Title: SLC36A1, Proton-coupled amino acid transporter 1 in Homo sapiens

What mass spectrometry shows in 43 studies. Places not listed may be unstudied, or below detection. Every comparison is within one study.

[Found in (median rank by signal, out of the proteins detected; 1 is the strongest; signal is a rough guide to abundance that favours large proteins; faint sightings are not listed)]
- jejunal enterocytes: no. 1800 of 6200 (1 study)
- jejunal mucosa: no. 2000 of 6400 (1 study)
- sputum: no. 1300 of 2600 (1 study)
- iPSC-derived macrophages: no. 2400 of 7200 (2 studies, 1500 to 3400)
- microglia: no. 2600 of 7200 (1 study)
- iPSC-derived neurons: no. 3300 of 8200 (2 studies, 1900 to 4700)
- NCI-H660 cells: no. 3700 of 9500 (1 study)
- hepatocyte-like cells: no. 2200 of 3300 (1 study)
- blood neutrophils: no. 2600 of 4200 (2 studies, 2300 to 2900)
- pheochromocytoma cells: no. 2500 of 3600 (1 study)
- monocyte-derived macrophages: no. 3300 of 5900 (3 studies, 3000 to 3800)
- SUM159PT cells: no. 3600 of 5600 (1 study)
- MDA-MB-231-LM2 cells: no. 3700 of 5600 (1 study)
- SK-BR-3 cells: no. 3900 of 5600 (1 study)
- T47D cells: no. 3900 of 5600 (1 study)
- BT-474 cells: no. 3900 of 5600 (1 study)
- MCF10A cells: no. 3900 of 5600 (1 study)
- Huh7 cells: no. 4600 of 7400 (1 study)
- IMR-90 cells: no. 5000 of 7500 (1 study)

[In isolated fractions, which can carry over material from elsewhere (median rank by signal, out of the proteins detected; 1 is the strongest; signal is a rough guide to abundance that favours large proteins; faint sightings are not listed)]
- A549 cells, late endosomes (Homo sapiens with Influenza A virus): no. 1900 of 7200 (1 study)

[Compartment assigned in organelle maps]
- Golgi apparatus, including endosome and lysosome: HCC827 cells, NCI-H322 cells
- lysosome: HEK293 cells, SGBS preadipocytes

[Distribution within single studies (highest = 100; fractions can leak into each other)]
- MDA-MB-157 cells 100, HCC1143 cells 87, HCC38 cells 72, CAL-51 cells 69, down to BT-20 cells 34
- TALL-104 cells 100, A3 cells 58, CCRF-SB cells 41, 697 cells 38, down to COG-LL-319h cells 9
- Caco-2 cells membranes 100

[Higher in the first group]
- 14 days of differentiation (PBS) vs undifferentiated — human neural stem cells differentiated in culture for 14 days vs human neural stem cells in culture — 3.1-fold (n=3)
- embryoid body differentiation vs undifferentiated stem cells — embryoid bodies differentiated from human HS980 embryonic stem cells vs human HS980 embryonic stem cells — 1.5-fold (n=3)
- Torin2 (24 h) vs DMSO — human HMC3 microglial cells — 3.2-fold (n=3)
- Inflachromene (5 days) vs untreated — proliferative early-passage human IMR90 lung fibroblasts — 1.6-fold (n=3)
- replicative senescence vs proliferative — human IMR90 lung fibroblasts — 1.5-fold (n=4)
- day 1 vs day 0 of neuronal differentiation — H9 human embryonic stem cells differentiating into induced neurons by NGN2 induction — 2.9-fold (n=2)
- day 2 vs day 0 of neuronal differentiation — H9 human embryonic stem cells differentiating into induced neurons by NGN2 induction — 14-fold (n=2)
- day 4 vs day 0 of neuronal differentiation — H9 human embryonic stem cells differentiating into induced neurons by NGN2 induction — 15-fold (n=2)
- day 6 vs day 0 of neuronal differentiation — H9 human embryonic stem cells differentiating into induced neurons by NGN2 induction — 9.5-fold (n=2); this study has 3 more such comparisons
- day 7 of neuronal induction vs undifferentiated iPSCs — human iPSC-derived cells carrying doxycycline-inducible NGN2, cultured feeder-free — quantified only in Day 7 neurons (n=3)
- day 14 of neuronal induction vs undifferentiated iPSCs — human iPSC-derived cells carrying doxycycline-inducible NGN2, cultured feeder-free — quantified only in Day 14 neurons (n=3)
- day 17 of differentiation vs day 0 — human induced pluripotent stem cells differentiated into keratinocytes in culture — 1.7-fold (n=5)
- day 3 of neuronal differentiation vs undifferentiated iPSCs — human KOLF2.1J iPSCs differentiated into neurons in culture — 3.2-fold (n=5)
- day 7 of neuronal differentiation vs undifferentiated iPSCs — human KOLF2.1J iPSCs differentiated into neurons in culture — 2.7-fold (n=5)
- day 14 of neuronal differentiation vs undifferentiated iPSCs — human KOLF2.1J iPSCs differentiated into neurons in culture — 1.9-fold (n=5)
- day 21 of neuronal differentiation vs undifferentiated iPSCs — human KOLF2.1J iPSCs differentiated into neurons in culture — 2-fold (n=5)
- day 5 vs day 0 of doxycycline-induced NGN3 differentiation — human NGN3-inducible iPSC-derived neurons (NGN3m line) differentiated in culture — quantified only in Day 5 (n=3)
- day 4 of differentiation vs day 0 iPSCs — human Ff-I01 iPSCs differentiated into hepatocyte-like cells in 2D culture — 9.5-fold (n=2)
- day 7 of differentiation vs day 0 iPSCs — human Ff-I01 iPSCs differentiated into hepatocyte-like cells in 2D culture — 4.4-fold (n=3)
- day 9 of differentiation vs day 0 iPSCs — human Ff-I01 iPSCs differentiated into hepatocyte-like cells in 2D culture — 4.6-fold (n=3)
- day 11 of differentiation vs day 0 iPSCs — human Ff-I01 iPSCs differentiated into hepatocyte-like cells in 2D culture — 7-fold (n=3); this study has 3 more such comparisons
- TGF-β1 (10 days) vs untreated — human MCF10A cells — 1.4-fold (n=2)
- cisplatin-resistant vs cisplatin-sensitive — human MDA-MB-231 triple-negative breast cancer cells — quantified only in cisplatin resistant (n=3)
- DOT1L inhibitor plus EZH2 inhibitor vs DMSO — human OCI-Ly18 diffuse large B cell lymphoma cells — 1.9-fold (n=4)
- day 59 duct-like organoids vs day 13 pancreatic progenitors — pancreatic cells differentiated in vitro from human embryonic stem cell line HUES8 — 1.5-fold (n=3)
- 2% DMSO vs N2B27 medium without DMSO — human naive pluripotent stem cells differentiated in 2D culture toward trophectoderm — 2.1-fold
- TBXT-inhibiting DARPin D4 vs control DARPin E3_5, both with non-targeting sgRNA — human UM-Chor1 chordoma cells expressing Cas9 — 3-fold (n=3)
- TBXT-inhibiting DARPin D4 vs control DARPin E3_5, both with IGFBP3 knockout — human UM-Chor1 chordoma cells expressing Cas9 — 2-fold (n=3)

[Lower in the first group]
- term vs second trimester gestation — extracellular vesicles isolated from human amniotic fluid — 26-fold (n=6)
- rosiglitazone vs solvent control — adipocytes differentiated in culture from stromal vascular fraction cells of human subcutaneous adipose tissue — 2.2-fold (n=7)
- LNCaP prostate cancer cells vs benign RWPE-1 cells, both in MEM — human LNCaP prostate cancer cells vs human RWPE-1 benign prostate epithelial cells — 3.2-fold (n=3)
- M1 polarization (LPS + IFN-gamma) vs M2 polarization (IL-4 + IL-13) — in vitro polarized macrophages derived from blood monocytes of healthy donors — 6.6-fold (n=3)

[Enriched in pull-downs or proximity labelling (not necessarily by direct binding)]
- 3D spheres enriched for cancer stem cells vs adherent 2D culture — primary high-grade serous ovarian cancer cells derived from patient ascites and cultured ex vivo — 4.2-fold (n=10)

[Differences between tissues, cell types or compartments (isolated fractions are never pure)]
- late vs early endosomes, infected without amphotericin B — Homo sapiens A549 cells — 5.9-fold higher (n=3)
- neurites vs somata, wild-type ZNF804A — Homo sapiens iPSC-derived cortical neurons — 1.8-fold lower (n=5)